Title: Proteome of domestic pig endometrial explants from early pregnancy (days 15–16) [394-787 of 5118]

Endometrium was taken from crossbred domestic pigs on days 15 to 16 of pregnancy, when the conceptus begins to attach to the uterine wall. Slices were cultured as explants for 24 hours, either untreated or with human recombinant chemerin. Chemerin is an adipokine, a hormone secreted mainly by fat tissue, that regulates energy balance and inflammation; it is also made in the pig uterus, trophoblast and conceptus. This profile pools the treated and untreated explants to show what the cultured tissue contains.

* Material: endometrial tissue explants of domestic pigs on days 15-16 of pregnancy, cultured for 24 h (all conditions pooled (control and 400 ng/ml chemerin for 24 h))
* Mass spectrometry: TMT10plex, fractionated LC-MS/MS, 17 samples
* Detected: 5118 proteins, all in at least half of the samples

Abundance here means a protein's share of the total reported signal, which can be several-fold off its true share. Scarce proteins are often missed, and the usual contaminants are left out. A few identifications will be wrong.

Uncharacterized protein (NID1): 0.051%; GTP-binding nuclear protein Ran (RAN): 0.051%; Ubiquitin carboxyl-terminal hydrolase 7 (USP7): 0.051%; Uncharacterized protein (LCP1): 0.05%; 14_3_3 domain-containing protein (YWHAB): 0.05%; Paraspeckle component 1 (PSPC1): 0.05%; Galectin-3-binding protein (LGALS3BP): 0.05%; Transport and Golgi organization protein 1 homolog isoform 1 (MIA3): 0.05%; RuvB-like helicase (RUVBL1): 0.05%; Integrin beta-1 (ITGB1): 0.05%; Creatine kinase B-type (CKB): 0.05%; Uncharacterized protein (CROCC): 0.05%; Uncharacterized protein (EIF2S2): 0.049%; Heat shock 110 kDa protein (HSPH1): 0.049%; Uncharacterized protein (NUCB2): 0.049%; Uncharacterized protein (TJP2): 0.049%; Integrin_alpha2 domain-containing protein (ITGA6): 0.049%; Uncharacterized protein (SMPDL3B): 0.049%; EH domain-containing protein 4 (EHD4): 0.049%; Annexin (ANXA7): 0.049%; Chromosome segregation 1-like protein (CSE1L): 0.049%; Vitronectin (VTN): 0.049%; WD_REPEATS_REGION domain-containing protein (SEC31A): 0.049%.
60 kDa poly(U)-binding-splicing factor (PUF60): 0.048%; Coatomer subunit gamma (COPG1): 0.048%; Prolargin (PRELP): 0.048%; LIM and SH3 domain protein 1 (LASP1): 0.048%; Ig-like domain-containing protein (A0A287A4Y3): 0.047%; Uncharacterized protein (ARHGAP1): 0.047%; Rab GDP dissociation inhibitor (GDI1): 0.047%; Proteasome subunit alpha type (PSMA7): 0.047%; Arginine--tRNA ligase, cytoplasmic (RARS1): 0.047%; Ig lambda chain C region (P01846): 0.047%; Enoyl-CoA hydratase, mitochondrial (ECHS1): 0.047%; Serine/arginine-rich splicing factor 2 (SRSF2): 0.047%; Complex I-9kD (NDUFV3): 0.047%; Uncharacterized protein (PLS3): 0.047%; Sodium/potassium-transporting ATPase subunit beta-1 (ATP1B1): 0.047%; Asparagine--tRNA ligase (NARS1): 0.047%; Thioredoxin domain-containing protein (ERP44): 0.047%; Prosaposin (PSAP): 0.047%; Fibrillar collagen NC1 domain-containing protein (COL5A1): 0.047%; SAP domain-containing protein (ACIN1): 0.046%; Peroxiredoxin-6 (PRDX6): 0.046%; Uncharacterized protein (CBX3): 0.046%; Uncharacterized protein (ASAH1): 0.046%.
Gamma-synuclein (SNCG): 0.046%; Uncharacterized protein (NUCKS1): 0.046%; C-1-tetrahydrofolate synthase, cytoplasmic (MTHFD1): 0.046%; Aspartate--tRNA ligase, cytoplasmic (DARS1): 0.046%; Clathrin light chain (CLTA): 0.046%; F-actin-capping protein subunit alpha (CAPZA1): 0.046%; Dynamin GTPase (DNM2): 0.046%; Desmin (DES): 0.046%; Superoxide dismutase [Mn], mitochondrial (SOD2): 0.046%; Importin N-terminal domain-containing protein (XPO5): 0.046%; Proteasome subunit alpha type (PSMA3): 0.046%; 10 kDa heat shock protein, mitochondrial (HSPE1): 0.046%; WD repeat-containing protein 1 (WDR1): 0.045%; NSFL1 cofactor p47 (NSFL1C): 0.045%; Proteasome subunit alpha type-5 (PSMA5): 0.045%; Protein kinase C and casein kinase substrate in neurons protein 2 isoform A (PACSIN2): 0.045%; Adseverin (SCIN): 0.045%; Transaldolase (TALDO1): 0.045%; Rho-associated protein kinase 2 (ROCK2): 0.044%; Calcium-transporting ATPase (ATP2B4): 0.044%; Uncharacterized protein (CTNNB1): 0.044%; Spermine synthase isoform X1 (SMS): 0.044%; GB1/RHD3-type G domain-containing protein (LOC100523310): 0.044%.
Epithelial cell adhesion molecule (TACSTD1): 0.044%; Eukaryotic translation initiation factor 3 subunit C (LOC110260088): 0.044%; Uncharacterized protein (IQGAP2): 0.044%; Eukaryotic translation initiation factor 5B (EIF5B): 0.044%; Integrin beta (ITGB4): 0.044%; Peptidylprolyl isomerase (FKBP10): 0.043%; Cell division control protein 42 homolog (CDC42): 0.043%; Protein S100-A13 (S100A13): 0.043%; Complement component 1 Q subcomponent-binding protein, mitochondrial (C1QBP): 0.043%; Carbonic anhydrase (CA2): 0.043%; Protein phosphatase 1 regulatory subunit (PPP1R12A): 0.043%; Haptoglobin (HP): 0.043%; Eukaryotic translation initiation factor 4B (EIF4B): 0.043%; Threonyl-tRNA synthetase (TARS1): 0.043%; Methylmalonate-semialdehyde dehydrogenase acylating, mitochondrial isoform 1 (ALDH6A1): 0.043%; Reticulon (RTN4): 0.043%; Antithrombin-III (SERPINC1): 0.043%; Inhibitor of nuclear factor kappa-B kinase-interacting protein isoform 1 (IKBIP): 0.043%; Leucine zipper-EF-hand-containing transmembrane protein 1 (LETM1): 0.043%; Cathepsin D (CTSD): 0.042%; GOLD domain-containing protein (TMED2): 0.042%; Non-specific serine/threonine protein kinase (SLK): 0.042%; Uncharacterized protein (DBN1): 0.042%.
Septin-type G domain-containing protein (SEPTIN9): 0.042%; Protein S100-A6 (S100A6): 0.042%; VLIG-type G domain-containing protein (LOC110255360): 0.042%; 26S proteasome regulatory subunit 8 (PSMC5): 0.042%; Uncharacterized protein (HNRNPL): 0.042%; Interferon-induced GTP-binding protein Mx2 (MX2): 0.042%; Lon protease homolog, mitochondrial (LONP1): 0.042%; RNA helicase (DHX15): 0.042%; Eukaryotic translation initiation factor 3 subunit H (EIF3H): 0.042%; Aldolase_II domain-containing protein (ADD1): 0.041%; 26S protease regulatory subunit 4 (PSMC1): 0.041%; Structural maintenance of chromosomes protein (SMC1A): 0.041%; Succinate dehydrogenase [ubiquinone] flavoprotein subunit, mitochondrial (SDHA): 0.041%; Lupus La protein (SSB): 0.041%; Nucleoside diphosphate kinase B (NME2): 0.041%; Pinin (PNN): 0.041%; Uncharacterized protein (ITPR3): 0.041%; Aminoacylase-1 (ACY1): 0.041%; Coatomer subunit delta (ARCN1): 0.041%; Eukaryotic translation initiation factor 2 subunit 1 (EIF2S1): 0.041%; Protein S100-A10 (S100A10): 0.041%; Uncharacterized protein (UQCRC1): 0.041%; SH3 domain-containing protein (CTTN): 0.041%.
Leukocyte elastase inhibitor (SERPINB1): 0.04%; Hexokinase (HK1): 0.04%; Uncharacterized protein (KHDRBS1): 0.04%; RanBD1 domain-containing protein (RANBP1): 0.04%; Thioredoxin (TXN): 0.04%; 15 kDa phosphoprotein enriched in astrocytes (PEA15): 0.04%; Uncharacterized protein (TMEM43): 0.04%; Liver carboxylesterase (LOC100736962): 0.04%; Uncharacterized protein (DNAJC3): 0.04%; Proteasome subunit alpha type (PSMA1): 0.04%; Glutathione S-transferase alpha M14 (GSTA1): 0.04%; Vesicle-fusing ATPase (NSF): 0.04%; Ribonuclease inhibitor (RNH1): 0.04%; RNA-binding motif protein, X chromosome isoform 1 (RBMX): 0.04%; Phosphoacetylglucosamine mutase (PGM3): 0.04%; Serine/threonine-protein phosphatase 2A catalytic subunit alpha isoform (PPP2CA/PPP2CB): 0.04%; Uncharacterized protein (CP): 0.04%; T-complex protein 1 subunit delta (CCT4): 0.04%; Aldehyde dehydrogenase, mitochondrial (ALDH2): 0.04%; Rieske domain-containing protein (UQCRFS1): 0.04%; Uncharacterized protein (NAPA): 0.04%; Uncharacterized protein (RANBP2): 0.039%; Eukaryotic initiation factor 4A-III (EIF4A3): 0.039%.
Non-specific lipid-transfer protein (PODN): 0.039%; GOLD domain-containing protein (TMED9): 0.039%; Unconventional myosin-Ic isoform b (MYO1C): 0.039%; Isoleucyl-tRNA synthetase (IARS1): 0.039%; Uncharacterized protein (SELENBP1): 0.039%; Uncharacterized protein (ANK3): 0.039%; Pyruvate carboxylase (PC): 0.039%; Aminopeptidase B isoform a (RNPEP): 0.039%; Dermatopontin (DPT): 0.039%; Na(+)/H(+) exchange regulatory cofactor NHE-RF (SLC9A3R1): 0.039%; Cytochrome c oxidase subunit 4 isoform 1, mitochondrial (COX4I1): 0.039%; C4a anaphylatoxin (C4A): 0.039%; DDHD domain-containing protein (SEC23IP): 0.039%; RNA helicase (DDX17): 0.039%; Pyruvate dehydrogenase E1 component subunit beta (PDHB): 0.039%; Splicing factor 3B subunit 3 (SF3B3): 0.038%; DNA-(apurinic or apyrimidinic site) endonuclease (APEX1): 0.038%; Uncharacterized protein (PCBP1): 0.038%; PX domain-containing protein (SNX5): 0.038%; Eukaryotic translation initiation factor 3 subunit J (EIF3J): 0.038%; Uncharacterized protein (AHNAK2): 0.038%; Inter-alpha-trypsin inhibitor heavy chain H4 (ITIH4): 0.038%; Antiviral innate immune response receptor RIG-I (RIGI): 0.038%.
Clathrin light chain (CLTB): 0.038%; Citrate synthase, mitochondrial (CS): 0.038%; Myosin light chain kinase, smooth muscle (MYLK): 0.038%; Ras-related protein Rab-2A isoform a (RAB2A): 0.038%; Trans-Golgi network integral membrane protein 2 (A0A5G2QCF0): 0.038%; Receptor expression-enhancing protein (REEP5): 0.038%; Diadenosine tetraphosphate synthetase (GARS1): 0.038%; NADH-cytochrome b5 reductase 3 (CYB5R3): 0.038%; Uncharacterized protein (ACAT1): 0.038%; Glycerol-3-phosphate dehydrogenase (GPD2): 0.038%; Uncharacterized protein (CROCC2): 0.038%; Superoxide dismutase (SOD3): 0.038%; Uncharacterized protein (CAVIN2): 0.038%; Uncharacterized protein (HNRNPH3): 0.037%; Transmembrane emp24 domain-containing protein 10 (TMED10): 0.037%; Protein disulfide-isomerase A5 (PDIA5): 0.037%; Platelet-activating factor acetylhydrolase IB subunit alpha (PAFAH1B1): 0.037%; Interleukin enhancer-binding factor 2 (ILF2): 0.037%; Peroxisomal multifunctional enzyme type 2 isoform 2 (HSD17B4): 0.037%; Carboxylic ester hydrolase (CES3): 0.037%; MIF4G domain-containing protein (NCBP1): 0.037%; Uncharacterized protein (SLC12A2): 0.037%; Ig-like domain-containing protein (SLA-DQB1): 0.037%.
Uncharacterized protein (CSRP1): 0.037%; DnaJ homolog subfamily B member 11 (DNAJB11): 0.037%; Uncharacterized protein (ALDH7A1): 0.037%; Vesicle-associated membrane protein-associated protein B (VAPB): 0.037%; Eukaryotic translation initiation factor 3 subunit L (EIF3L): 0.037%; HECT-type E3 ubiquitin transferase (HUWE1): 0.037%; Transforming protein RhoA isoform 1 (RHOA): 0.037%; X-ray repair cross-complementing protein 5 (XRCC5): 0.037%; ADP/ATP translocase 3 (SLC25A6): 0.037%; Thymopoietin (LOC100622780): 0.037%; Alpha-centractin (ACTR1A): 0.037%; Glycosyltransferase 25 domain containing 1 (COLGALT1): 0.037%; ENTH domain-containing protein (CLINT1): 0.037%; Glyoxylate reductase/hydroxypyruvate reductase (LOC100157017): 0.037%; Uncharacterized protein (FASN): 0.037%; Uncharacterized protein (ADD3): 0.037%; Sulfotransferase (SULT1A3): 0.036%; Uncharacterized protein (TRIM16): 0.036%; Dolichyl-diphosphooligosaccharide--protein glycotransferase (STT3B): 0.036%; Sorbitol dehydrogenase (SORD): 0.036%; AP-2 complex subunit alpha (AP2A1): 0.036%; C-Jun-amino-terminal kinase-interacting protein 4 isoform 1 (SPAG9): 0.036%; Uncharacterized protein (HADHB): 0.036%.
Uncharacterized protein (CAVIN3): 0.036%; Acidic leucine-rich nuclear phosphoprotein 32 family member A (ANP32A): 0.036%; 40S ribosomal protein S3a (RPS3A): 0.036%; Pyridoxal kinase (PDXK): 0.036%; Calpain-2 catalytic subunit (CAPN2): 0.036%; Sulfurtransferase (TST): 0.036%; Actin-related protein 2/3 complex subunit 3 (ARPC3): 0.036%; Splicing factor 3A subunit 3 isoform 1 (SF3A3): 0.036%; Uncharacterized protein (ATP6V1E1): 0.036%; Uncharacterized protein (HNRNPA0): 0.036%; Dihydrolipoyl dehydrogenase, mitochondrial (DLD): 0.036%; Uncharacterized protein (TAP2): 0.036%; Uncharacterized protein (RAC1): 0.035%; Histone-binding protein RBBP4 (RBBP4): 0.035%; Actin-related protein 2 (ACTR2): 0.035%; Ras-related protein Rab-14 (RAB14): 0.035%; Uncharacterized protein (PRPF40A): 0.035%; Uncharacterized protein (COL3A1): 0.035%; Uncharacterized protein (ESYT1): 0.035%; Importin N-terminal domain-containing protein (IPO5): 0.035%; Electron transfer flavoprotein subunit alpha (ETFA): 0.035%; Tubulin polymerization-promoting protein family member 3 (TPPP3): 0.035%; 14_3_3 domain-containing protein (YWHAH): 0.035%.
Rab GTPase-binding effector protein 2 (RABEP2): 0.035%; AAA domain-containing protein (PSMC6): 0.035%; Uncharacterized protein (SART3): 0.035%; Uncharacterized protein (TXNDC5): 0.035%; CS domain-containing protein (PTGES3): 0.035%; S100 calcium binding protein A2 (S100A2): 0.035%; 116 kDa U5 small nuclear ribonucleoprotein component (EFTUD2): 0.035%; Uncharacterized protein (SCARB2): 0.035%; J domain-containing protein (DNAJB1): 0.035%; SUN domain-containing protein (SUN2): 0.035%; Guanine nucleotide-binding protein G(s) subunit alpha (GNAS): 0.035%; Uncharacterized protein (BCAM): 0.035%; Tubulin alpha chain (LOC100158003): 0.034%; Uncharacterized protein (HNRNPUL1): 0.034%; Histone H2B (H2BC11): 0.034%; Neurocalcin-delta isoform X2 (NCALD): 0.034%; Proteasome subunit alpha type (PRORP): 0.034%; Ubiquitin-conjugating enzyme E2L 3 (UBE2L3): 0.034%; Protein 4.1 (EPB41): 0.034%; Glutathione S-transferase omega-1 (GSTO1): 0.034%; GRIP domain-containing protein (GOLGA4): 0.034%; Tartrate-resistant acid phosphatase type 5 (ACP5): 0.034%; Ras-related protein Rab-11A (RAB11A): 0.034%.
Ig-like domain-containing protein (A0A5G2QXT5): 0.034%; FZ domain-containing protein (COL18A1): 0.034%; Acylamino-acid-releasing enzyme (APEH): 0.034%; ADF-H domain-containing protein (DBNL): 0.034%; LIM domain and actin-binding protein 1 (LIMA1): 0.033%; Alpha-1,4 glucan phosphorylase (PYGB): 0.033%; Aminotran_1_2 domain-containing protein (SPTLC1): 0.033%; Macrophage-capping protein isoform 1 (CAPG): 0.033%; Activated RNA polymerase II transcriptional coactivator p15 (SUB1): 0.033%; Proteasome subunit beta (PSMB1): 0.033%; Uncharacterized protein (PRPF8): 0.033%; ATP-dependent 6-phosphofructokinase (PFKL): 0.033%; Phosphomannomutase (PMM2): 0.033%; SH3 domain-binding glutamic acid-rich-like protein (SH3BGRL): 0.033%; Uncharacterized protein (SRSF5): 0.033%; Aldedh domain-containing protein (ALDH3A2): 0.033%; Leukotriene A(4) hydrolase (LTA4H): 0.033%; Guanine nucleotide-binding protein G(i) subunit alpha-2 (GNAI2): 0.033%; S-(hydroxymethyl)glutathione dehydrogenase (ADH5): 0.033%; U1 small nuclear ribonucleoprotein 70 kDa (SNRNP70): 0.033%; NADPH--cytochrome P450 reductase (POR): 0.033%; Proteasome subunit beta type-7 (PSMB7): 0.033%; m7GpppX diphosphatase (DCPS): 0.033%.
Uncharacterized protein (CCDC6): 0.033%; Uncharacterized protein (BANF1): 0.033%; Procollagen-proline 3-dioxygenase (P3H1): 0.033%; Ubiquitinyl hydrolase 1 (USP9X): 0.033%; Uncharacterized protein (TOR1AIP1): 0.033%; RNA helicase (EIF4A2): 0.033%; Rho-associated protein kinase (ROCK1): 0.033%; RNA helicase (DDX46): 0.033%; Uncharacterized protein (IFIT3): 0.033%; PH domain-containing protein (NIBAN2): 0.033%; Histone deacetylase 1 (HDAC1): 0.032%; Uncharacterized protein (EEF1D): 0.032%; Heterochromatin protein 1-binding protein 3 (HP1BP3): 0.032%; Glutamine amidotransferase class 1 domain containing 3 (GATD3A): 0.032%; Seryl-tRNA synthetase (SARS1): 0.032%; Electron transfer flavoprotein subunit beta (ETFB): 0.032%; High mobility group nucleosome-binding domain-containing protein 5 (HMGN5): 0.032%; Uncharacterized protein (SH3GL1): 0.032%; Uncharacterized protein (RAP1B): 0.032%; Uncharacterized protein (ABCB1): 0.032%; Mitochondrial import receptor subunit TOM70 (TOMM70): 0.032%; Ubiquitin thioesterase (OTUB1): 0.032%; Aspartate aminotransferase, cytoplasmic (GOT1): 0.032%.
Glutathione transferase (A0A287ADR1): 0.032%; Vacuolar protein sorting-associated protein 35 (VPS35): 0.031%; Ubiquitin-like domain-containing protein (ELOB): 0.031%; PHB domain-containing protein (STOM): 0.031%; DNA damage-binding protein 1 (DDB1): 0.031%; Dolichyl-diphosphooligosaccharide--protein glycotransferase (STT3A): 0.031%; TOG domain-containing protein (GCN1): 0.031%; Uncharacterized protein (MYH9): 0.031%; Flavin reductase (NADPH) (BLVRB): 0.031%; Serine/arginine-rich splicing factor 7 isoform X2 (SRSF7): 0.031%; Histone domain-containing protein (HIST1H3E): 0.031%; Uncharacterized protein (ANK1): 0.031%; Peptidylprolyl isomerase (FKBP9): 0.031%; Uncharacterized protein (CBX1): 0.031%; PX domain-containing protein (SNX6): 0.031%; Flotillin-1 (FLOT1): 0.031%; PHB domain-containing protein (STOML2): 0.031%; Uncharacterized protein (SEC22B): 0.031%; UMP-CMP kinase (CMPK1): 0.031%; Uncharacterized protein (PML): 0.031%; Sorting nexin-1 (SNX1): 0.031%; Proteasome subunit beta (PSMA4): 0.031%; Uncharacterized protein (PTPN23): 0.031%.
Uncharacterized protein (SLC25A3): 0.031%; Uncharacterized protein (MARCKSL1): 0.031%; Uncharacterized protein (NDUFS1): 0.031%; Non-specific serine/threonine protein kinase (PAK2): 0.031%; L-type lectin-like domain-containing protein (LMAN2): 0.031%; Uncharacterized protein (LMO7): 0.03%; AdoHcyase_NAD domain-containing protein (AHCYL1): 0.03%; Formyltetrahydrofolate dehydrogenase (ALDH1L2): 0.03%; Retinol-binding protein 4 (RBP4): 0.03%; Ubiquitin-like modifier (ISG15): 0.03%; PB1 domain-containing protein (TFG): 0.03%; UPF0556 protein C19orf10 (MYDGF): 0.03%; Dihydrolipoyllysine-residue succinyltransferase component of 2-oxoglutarate dehydrogenase complex, mitochondrial (DLST): 0.03%; Polypyrimidine tract-binding protein 1 (PTBP1): 0.03%; PP28 domain-containing protein (PDAP1): 0.03%; Uncharacterized protein (UQCRC2): 0.03%; cAMP-dependent protein kinase type II-alpha regulatory subunit (PRKAR2A): 0.03%; Atlastin-3 isoform X2 (ATL3): 0.03%; RPN13_C domain-containing protein (ADRM1): 0.03%; Aldo-keto reductase family 1 member B1 (AKR1B1): 0.03%; Tubulin-specific chaperone D (TBCD): 0.03%; Aspartate carbamoyltransferase (CAD): 0.03%; RNA transcription, translation and transport factor protein (RTRAF): 0.029%.
Histidine--tRNA ligase, cytoplasmic (HARS1): 0.029%; Large ribosomal subunit protein uL10 (RPLP0): 0.029%; Chloride intracellular channel protein (CLIC4): 0.029%; Thymosin beta-4 (TMSB4/TMSB10): 0.029%; Small nuclear ribonucleoprotein Sm D2 (SNRPD2): 0.029%; Dynamin GTPase (FGD4): 0.029%; Uncharacterized protein (TPD52L2): 0.029%; Uncharacterized protein (FLII): 0.029%; Kinesin light chain (KLC1): 0.029%; Nudix hydrolase domain-containing protein (NUDT3): 0.029%; Uncharacterized protein (RABGAP1): 0.029%; UBR-type domain-containing protein (UBR4): 0.029%; Beta-hexosaminidase (HEXA): 0.029%; Uncharacterized protein (PDZK1): 0.029%; Uncharacterized protein (SGTA): 0.029%; Dynamin-like 120 kDa protein, form S1 (OPA1): 0.029%; Zinc-hook domain-containing protein (RAD50): 0.029%; Uncharacterized protein (RCC2): 0.029%; Nuclear pore complex protein Nup93 (NUP93): 0.029%; Uncharacterized protein (SNTB1): 0.029%; Cartilage-associated protein (CRTAP): 0.029%; CAP-Gly domain-containing linker protein 1 isoform c (CLIP1): 0.029%; Uncharacterized protein (PGM1): 0.029%.
Galectin (LGALS3): 0.029%; AMP_N domain-containing protein (PEPD): 0.029%; RNA-binding protein 14 isoform 1 (RBM14): 0.029%; Uncharacterized protein (EHD1): 0.029%; F-actin-capping protein subunit alpha-2 (CAPZA2): 0.028%; Elongation factor 1-beta (EEF1B): 0.028%; Transmembrane 9 superfamily member (TM9SF3): 0.028%; Emerin (EMD): 0.028%; Uncharacterized protein (TAF15): 0.028%; Saposin B-type domain-containing protein (CNPY2): 0.028%; Uncharacterized protein (PTGFRN): 0.028%; Small ribosomal subunit protein eS28 (RPS28): 0.028%; Peroxidase (PXDN): 0.028%; Succinate dehydrogenase [ubiquinone] iron-sulfur subunit, mitochondrial (SDHB): 0.028%; Carbonyl reductase (NADPH) (LOC100622246): 0.028%; Trifunctional enzyme subunit alpha, mitochondrial (HADHA): 0.028%; 3-phosphoadenosine-5-phosphosulfate synthase (PAPSS2): 0.028%; Procollagen-lysine 5-dioxygenase (PLOD3): 0.028%; Glutaminyl-tRNA synthetase (QARS1): 0.028%; 18 kDa Sin3-associated polypeptide (SAP18): 0.028%; Calponin (CNN3): 0.028%; Non-selective voltage-gated ion channel VDAC2 (VDAC2): 0.028%; ANK_REP_REGION domain-containing protein (UACA): 0.028%.
Kinesin-like protein (KIF13B): 0.028%; Adenylate kinase 2, mitochondrial (AK2): 0.028%; Amine oxidase [flavin-containing] A (MAOA): 0.028%.